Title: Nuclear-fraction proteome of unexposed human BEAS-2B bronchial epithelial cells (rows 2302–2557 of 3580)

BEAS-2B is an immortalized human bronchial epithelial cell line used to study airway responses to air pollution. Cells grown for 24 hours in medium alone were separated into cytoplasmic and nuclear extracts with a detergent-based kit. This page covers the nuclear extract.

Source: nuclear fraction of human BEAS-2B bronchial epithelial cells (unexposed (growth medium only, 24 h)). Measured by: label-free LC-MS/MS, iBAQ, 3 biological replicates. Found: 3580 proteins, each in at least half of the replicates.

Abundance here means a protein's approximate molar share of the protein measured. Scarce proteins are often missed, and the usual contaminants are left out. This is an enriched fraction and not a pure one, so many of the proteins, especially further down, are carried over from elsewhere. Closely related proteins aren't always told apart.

  RPAP3, RNA polymerase II-associated protein 3 | 22 ppm
  HSD17B11, Estradiol 17-beta-dehydrogenase 11 | 22 ppm
  ETS1, Protein C-ets-1 | 22 ppm
  RBMX2, RNA-binding motif protein, X-linked 2 | 21 ppm
  SUPV3L1, ATP-dependent RNA helicase SUPV3L1, mitochondrial | 21 ppm
  INTS13, Integrator complex subunit 13 | 21 ppm
  RAB3D, Ras-related protein Rab-3D | 21 ppm, found in 2 of 3
  PRAF2, PRA1 family protein 2 | 21 ppm
  CLPX, ATP-dependent clpX-like chaperone, mitochondrial | 21 ppm
  PPFIA1, Liprin-alpha-1 | 21 ppm
  SFSWAP, Splicing factor, suppressor of white-apricot homolog | 21 ppm
  KCTD18, BTB/POZ domain-containing protein KCTD18 | 21 ppm, found in 2 of 3
  ANXA4, Annexin A4 | 21 ppm
  ITSN2, Intersectin-2 | 21 ppm
  SRGAP2/SRGAP2B, SLIT-ROBO Rho GTPase-activating protein 2 | 21 ppm
  NCSTN, Nicastrin | 21 ppm
  SNIP1, Smad nuclear-interacting protein 1 | 21 ppm
  LARS2, Leucine--tRNA ligase, mitochondrial | 21 ppm, found in 2 of 3
  MLLT1, Protein ENL | 21 ppm
  ZCRB1, Zinc finger CCHC-type and RNA-binding motif-containing protein 1 | 21 ppm, found in 2 of 3
  SH3BP4, SH3 domain-binding protein 4 | 21 ppm
  BCL7B, B-cell CLL/lymphoma 7 protein family member B | 21 ppm, found in 2 of 3
  RBBP6, E3 ubiquitin-protein ligase RBBP6 | 21 ppm
  ATRIP, ATR-interacting protein | 21 ppm
  DNAJC21, DnaJ homolog subfamily C member 21 | 21 ppm
  ZC3HAV1, Zinc finger CCCH-type antiviral protein 1 | 21 ppm
  ARID4B, AT-rich interactive domain-containing protein 4B | 21 ppm
  FAM169A, Soluble lamin-associated protein of 75 kDa | 21 ppm
  PTCD3, Small ribosomal subunit protein mS39 | 21 ppm
  PMS1, PMS1 protein homolog 1 | 21 ppm
  PAPSS1, Bifunctional 3'-phosphoadenosine 5'-phosphosulfate synthase 1 | 21 ppm
  FAM111A, Serine protease FAM111A | 21 ppm
  CLUH, Clustered mitochondria protein homolog | 21 ppm
  PMS2, Mismatch repair endonuclease PMS2 | 21 ppm
  SORBS3, Vinexin | 21 ppm
  CADM3, Cell adhesion molecule 3 | 21 ppm
  ZBTB2, Zinc finger and BTB domain-containing protein 2 | 21 ppm
  TPP1, Tripeptidyl-peptidase 1 | 20 ppm
  PNP, Purine nucleoside phosphorylase | 20 ppm
  SNTB2, Beta-2-syntrophin | 20 ppm
  DERL1, Derlin-1 | 20 ppm
  PIP4K2C, Phosphatidylinositol 5-phosphate 4-kinase type-2 gamma | 20 ppm
  SPATS2, Spermatogenesis-associated serine-rich protein 2 | 20 ppm
  ABHD12, Lysophosphatidylserine lipase ABHD12 | 20 ppm
  WASL, Actin nucleation-promoting factor WASL | 20 ppm
  RABEP2, Rab GTPase-binding effector protein 2 | 20 ppm, found in 2 of 3
  NAA50, N-alpha-acetyltransferase 50 | 20 ppm, found in 2 of 3
  ZMPSTE24, CAAX prenyl protease 1 homolog | 20 ppm
  DFFA, DNA fragmentation factor subunit alpha | 20 ppm
  SIRT6, NAD-dependent protein deacylase sirtuin-6 | 20 ppm, found in 2 of 3
  SLC35F2, Solute carrier family 35 member F2 | 20 ppm
  MORC3, MORC family CW-type zinc finger protein 3 | 20 ppm
  DIP2B, Disco-interacting protein 2 homolog B | 20 ppm
  BAG1, BAG family molecular chaperone regulator 1 | 20 ppm
  LIN54, Protein lin-54 homolog | 20 ppm
  CLPB, Mitochondrial disaggregase | 20 ppm
  ACTR5, Actin-related protein 5 | 20 ppm
  TMEM209, Transmembrane protein 209 | 20 ppm
  HMBOX1, Homeobox-containing protein 1 | 20 ppm, found in 2 of 3
  FASTKD2, FAST kinase domain-containing protein 2, mitochondrial | 20 ppm
  SLC25A18/SLC25A22, Mitochondrial glutamate carrier 2 | 20 ppm, found in 2 of 3
  CENPK, Centromere protein K | 20 ppm
  GRIPAP1, GRIP1-associated protein 1 | 20 ppm
  DNM1, Dynamin-1 | 20 ppm
  POLG, DNA polymerase subunit gamma-1 | 20 ppm
  MEF2D, Myocyte-specific enhancer factor 2D | 20 ppm
  MTPAP, Poly(A) RNA polymerase, mitochondrial | 20 ppm
  SKIC3, Superkiller complex protein 3 | 20 ppm
  ATM, Serine-protein kinase ATM | 19 ppm
  POM121C, Nuclear envelope pore membrane protein POM 121C | 19 ppm
  FOXJ3, Forkhead box protein J3 | 19 ppm
  ORMDL2/ORMDL1, ORM1-like protein 2 | 19 ppm, found in 2 of 3
  XPO4, Exportin-4 | 19 ppm
  BAG3, BAG family molecular chaperone regulator 3 | 19 ppm
  UBA2, SUMO-activating enzyme subunit 2 | 19 ppm
  PATL1, Protein PAT1 homolog 1 | 19 ppm
  ATP6V1H, V-type proton ATPase subunit H | 19 ppm
  UBL7, Ubiquitin-like protein 7 | 19 ppm, found in 2 of 3
  YAP1, Transcriptional coactivator YAP1 | 19 ppm
  NAA40, N-alpha-acetyltransferase 40 | 19 ppm
  AIFM2, Ferroptosis suppressor protein 1 | 19 ppm
  IMP4, U3 small nucleolar ribonucleoprotein protein IMP4 | 19 ppm, found in 2 of 3
  DDX20, Probable ATP-dependent RNA helicase DDX20 | 19 ppm
  EIF2B2, Translation initiation factor eIF2B subunit beta | 19 ppm
  PINX1, PIN2/TERF1-interacting telomerase inhibitor 1 | 19 ppm
  SLC35B2, Adenosine 3'-phospho 5'-phosphosulfate transporter 1 | 19 ppm
  ELAC2, Zinc phosphodiesterase ELAC protein 2 | 19 ppm, found in 2 of 3
  STRN4, Striatin-4 | 19 ppm
  PGM1, Phosphoglucomutase-1 | 19 ppm
  ALG8, Dolichyl pyrophosphate Glc1Man9GlcNAc2 alpha-1,3-glucosyltransferase | 19 ppm
  CDK12, Cyclin-dependent kinase 12 | 19 ppm
  SMG9, Nonsense-mediated mRNA decay factor SMG9 | 19 ppm
  TMTC3, Protein O-mannosyl-transferase TMTC3 | 19 ppm
  PKP3, Plakophilin-3 | 19 ppm
  KDM1B, Lysine-specific histone demethylase 2 | 19 ppm
  ZC3H4, Zinc finger CCCH domain-containing protein 4 | 19 ppm
  ZNF629, Zinc finger protein 629 | 18 ppm
  KPNA4, Importin subunit alpha-3 | 18 ppm
  PKN1, Serine/threonine-protein kinase N1 | 18 ppm
  DNAJC13, DnaJ homolog subfamily C member 13 | 18 ppm
  TAF11, Transcription initiation factor TFIID subunit 11 | 18 ppm, found in 2 of 3
  SEC23B, Protein transport protein Sec23B | 18 ppm
  CAMK2G, Calcium/calmodulin-dependent protein kinase type II subunit gamma | 18 ppm
  ZNF609, Zinc finger protein 609 | 18 ppm
  CBX6, Chromobox protein homolog 6 | 18 ppm
  MCAM, Cell surface glycoprotein MUC18 | 18 ppm
  CUL4A, Cullin-4A | 18 ppm
  NFIX, Nuclear factor 1 X-type | 18 ppm
  ITSN1, Intersectin-1 | 18 ppm
  COL1A2, Collagen alpha-2(I) chain | 18 ppm
  CENPU, Centromere protein U | 18 ppm
  SP100, Nuclear autoantigen Sp-100 | 18 ppm
  PAIP1, Polyadenylate-binding protein-interacting protein 1 | 18 ppm
  TNS3, Tensin-3 | 18 ppm
  CPOX, Oxygen-dependent coproporphyrinogen-III oxidase, mitochondrial | 18 ppm
  DDX54, ATP-dependent RNA helicase DDX54 | 18 ppm
  PPID, Peptidyl-prolyl cis-trans isomerase D | 18 ppm
  NEPRO, Nucleolus and neural progenitor protein | 18 ppm
  ATG3, Ubiquitin-like-conjugating enzyme ATG3 | 18 ppm, found in 2 of 3
  PCF11, Pre-mRNA cleavage complex 2 protein Pcf11 | 18 ppm
  ZNF687, Zinc finger protein 687 | 18 ppm
  EIF4E2, Eukaryotic translation initiation factor 4E type 2 | 18 ppm, found in 2 of 3
  TXNDC17, Thioredoxin domain-containing protein 17 | 18 ppm, found in 2 of 3
  IRF2BP2, Interferon regulatory factor 2-binding protein 2 | 18 ppm
  TMEM126A, Transmembrane protein 126A | 18 ppm, found in 2 of 3
  LAD1, Ladinin-1 | 18 ppm
  ASCC1, Activating signal cointegrator 1 complex subunit 1 | 18 ppm
  RBM45, RNA-binding protein 45 | 18 ppm
  ARHGAP29, Rho GTPase-activating protein 29 | 18 ppm
  UGGT1, UDP-glucose:glycoprotein glucosyltransferase 1 | 18 ppm
  COX15, Heme A synthase COX15 | 18 ppm
  ANAPC4, Anaphase-promoting complex subunit 4 | 18 ppm
  CNOT2, CCR4-NOT transcription complex subunit 2 | 18 ppm
  NFIL3, Nuclear factor interleukin-3-regulated protein | 18 ppm
  EP300, Histone acetyltransferase p300 | 18 ppm
  SLC39A14, Metal cation symporter ZIP14 | 18 ppm, found in 2 of 3
  ZDHHC5, Palmitoyltransferase ZDHHC5 | 18 ppm
  YME1L1, ATP-dependent zinc metalloprotease YME1L1 | 18 ppm
  TRAPPC5, Trafficking protein particle complex subunit 5 | 18 ppm
  INO80, Chromatin-remodeling ATPase INO80 | 18 ppm
  GET4, Golgi to ER traffic protein 4 homolog | 18 ppm
  REEP4, Receptor expression-enhancing protein 4 | 18 ppm, found in 2 of 3
  PFKM, ATP-dependent 6-phosphofructokinase, muscle type | 18 ppm
  INTS9, Integrator complex subunit 9 | 18 ppm
  NEDD1, Protein NEDD1 | 17 ppm
  PXMP4, Peroxisomal membrane protein 4 | 17 ppm, found in 2 of 3
  IDE, Insulin-degrading enzyme | 17 ppm
  MAN2A1, Alpha-mannosidase 2 | 17 ppm
  PEF1, Peflin | 17 ppm
  EIF2B5, Translation initiation factor eIF2B subunit epsilon | 17 ppm
  FKBP9, Peptidyl-prolyl cis-trans isomerase FKBP9 | 17 ppm
  ZNF384, Zinc finger protein 384 | 17 ppm
  AGO2, Protein argonaute-2 | 17 ppm
  CTDSPL2, CTD small phosphatase-like protein 2 | 17 ppm
  DNAJC11, DnaJ homolog subfamily C member 11 | 17 ppm
  SMARCAD1, SWI/SNF-related matrix-associated actin-dependent regulator of chromatin subfamily A containing DEAD/H box 1 | 17 ppm
  DSN1, Kinetochore-associated protein DSN1 homolog | 17 ppm
  SH2D4A, SH2 domain-containing protein 4A | 17 ppm
  POGLUT1, Protein O-glucosyltransferase 1 | 17 ppm
  SFXN3, Sideroflexin-3 | 17 ppm, found in 2 of 3
  COPG1, Coatomer subunit gamma-1 | 17 ppm
  LRRC8A, Volume-regulated anion channel subunit LRRC8A | 17 ppm
  LIN9, Protein lin-9 homolog | 17 ppm
  TES, Testin | 17 ppm
  PPME1, Protein phosphatase methylesterase 1 | 17 ppm, found in 2 of 3
  DDX19B, ATP-dependent RNA helicase DDX19B | 17 ppm
  SRM, Spermidine synthase | 17 ppm, found in 2 of 3
  GSR, Glutathione reductase, mitochondrial | 17 ppm
  NECAP1, Adaptin ear-binding coat-associated protein 1 | 17 ppm
  IKZF2, Zinc finger protein Helios | 17 ppm
  C9orf78, Splicing factor C9orf78 | 17 ppm
  ECPAS, Proteasome adapter and scaffold protein ECM29 | 17 ppm
  SHKBP1, SH3KBP1-binding protein 1 | 17 ppm
  OTUD6B, Deubiquitinase OTUD6B | 17 ppm, found in 2 of 3
  SLC25A10, Mitochondrial dicarboxylate carrier | 17 ppm
  VKORC1L1, Vitamin K epoxide reductase complex subunit 1-like protein 1 | 16 ppm
  RNF25, E3 ubiquitin-protein ligase RNF25 | 16 ppm, found in 2 of 3
  CARMIL1, F-actin-uncapping protein LRRC16A | 16 ppm
  CDKL3, Cyclin-dependent kinase-like 3 | 16 ppm
  SUPT7L, STAGA complex 65 subunit gamma | 16 ppm
  SUCLG2, Succinate--CoA ligase [GDP-forming] subunit beta, mitochondrial | 16 ppm
  ARL8B, ADP-ribosylation factor-like protein 8B | 16 ppm
  CC2D1B, Coiled-coil and C2 domain-containing protein 1B | 16 ppm
  PNKP, Bifunctional polynucleotide phosphatase/kinase | 16 ppm
  ASCC2, Activating signal cointegrator 1 complex subunit 2 | 16 ppm
  CCNE2, G1/S-specific cyclin-E2 | 16 ppm
  BCAS2, Pre-mRNA-splicing factor SPF27 | 16 ppm
  OAS3, 2'-5'-oligoadenylate synthase 3 | 16 ppm
  PLGRKT, Plasminogen receptor (KT) | 16 ppm, found in 2 of 3
  CDCP1, CUB domain-containing protein 1 | 16 ppm
  TM9SF3, Transmembrane 9 superfamily member 3 | 16 ppm
  UTP6, U3 small nucleolar RNA-associated protein 6 homolog | 16 ppm
  RNF169, E3 ubiquitin-protein ligase RNF169 | 16 ppm
  EML3, Echinoderm microtubule-associated protein-like 3 | 16 ppm
  TTLL12, Tubulin--tyrosine ligase-like protein 12 | 16 ppm
  CETN3, Centrin-3 | 16 ppm, found in 2 of 3
  MCTS1/MCTS2, Malignant T-cell-amplified sequence 1 | 16 ppm
  TUBGCP2, Gamma-tubulin complex component 2 | 16 ppm
  GFM1, Elongation factor G, mitochondrial | 16 ppm
  EXOC1, Exocyst complex component 1 | 16 ppm
  LAMC1, Laminin subunit gamma-1 | 16 ppm
  NCK1, SH2/SH3 adapter protein NCK1 | 16 ppm
  TFDP1, Transcription factor Dp-1 | 16 ppm
  SKP2, S-phase kinase-associated protein 2 | 16 ppm
  AGK, Acylglycerol kinase, mitochondrial | 16 ppm
  VAMP8, Vesicle-associated membrane protein 8 | 16 ppm, found in 2 of 3
  RRS1, Ribosome biogenesis regulatory protein homolog | 16 ppm, found in 2 of 3
  CHPF, Chondroitin sulfate synthase 2 | 16 ppm
  TTK, Dual specificity protein kinase TTK | 16 ppm
  RBM23, Probable RNA-binding protein 23 | 16 ppm
  ARHGAP26, Rho GTPase-activating protein 26 | 16 ppm
  FOXO1, Forkhead box protein O1 | 16 ppm, found in 2 of 3
  ZNF787, Zinc finger protein 787 | 16 ppm
  ITGB4, Integrin beta-4 | 16 ppm
  PSMB9, Proteasome subunit beta type-9 | 16 ppm
  BMP2K, BMP-2-inducible protein kinase | 16 ppm
  FH, Fumarate hydratase, mitochondrial | 16 ppm
  OXA1L, Mitochondrial inner membrane protein OXA1L | 16 ppm, found in 2 of 3
  MMAB, Corrinoid adenosyltransferase MMAB | 16 ppm
  MFSD10, Major facilitator superfamily domain-containing protein 10 | 16 ppm
  BAG2, BAG family molecular chaperone regulator 2 | 16 ppm
  STK38, Serine/threonine-protein kinase 38 | 15 ppm
  LPP, Lipoma-preferred partner | 15 ppm
  ISG15, Ubiquitin-like protein ISG15 | 15 ppm
  MRPL45, Large ribosomal subunit protein mL45 | 15 ppm
  ACOX1, Peroxisomal acyl-coenzyme A oxidase 1 | 15 ppm
  CLPTM1, Putative lipid scramblase CLPTM1 | 15 ppm
  IRF3, Interferon regulatory factor 3 | 15 ppm
  DAP3, Small ribosomal subunit protein mS29 | 15 ppm
  NKAP, NF-kappa-B-activating protein | 15 ppm, found in 2 of 3
  MICU2, Calcium uptake protein 2, mitochondrial | 15 ppm
  PATZ1, POZ-, AT hook-, and zinc finger-containing protein 1 | 15 ppm
  JUP, Junction plakoglobin | 15 ppm
  TOM1L1, TOM1-like protein 1 | 15 ppm, found in 2 of 3
  ZNF362, Zinc finger protein 362 | 15 ppm
  BAZ2A, Bromodomain adjacent to zinc finger domain protein 2A | 15 ppm
  RAB12, Ras-related protein Rab-12 | 15 ppm, found in 2 of 3
  SOAT1, Sterol O-acyltransferase 1 | 15 ppm
  MTIF2, Translation initiation factor IF-2, mitochondrial | 15 ppm
  SP2, Transcription factor Sp2 | 15 ppm
  HYCC1, Hyccin | 15 ppm
  PCNP, PEST proteolytic signal-containing nuclear protein | 15 ppm
  RBM6, RNA-binding protein 6 | 15 ppm
  PRORP, Mitochondrial ribonuclease P catalytic subunit | 15 ppm
  MYOF, Myoferlin | 15 ppm
  HLTF, Helicase-like transcription factor | 15 ppm
  MRPS30, Large ribosomal subunit protein mL65 | 15 ppm
  GSTM3, Glutathione S-transferase Mu 3 | 15 ppm, found in 2 of 3
  MED13, Mediator of RNA polymerase II transcription subunit 13 | 15 ppm
  PPIP5K2, Inositol hexakisphosphate and diphosphoinositol-pentakisphosphate kinase 2 | 15 ppm
  SUPT3H, Transcription initiation protein SPT3 homolog | 15 ppm
  DDX56, Probable ATP-dependent RNA helicase DDX56 | 15 ppm
  TIMMDC1, Complex I assembly factor TIMMDC1, mitochondrial | 15 ppm
  MICU1, Calcium uptake protein 1, mitochondrial | 15 ppm
  SUPT20H, Transcription factor SPT20 homolog | 15 ppm
  SPTLC1, Serine palmitoyltransferase 1 | 15 ppm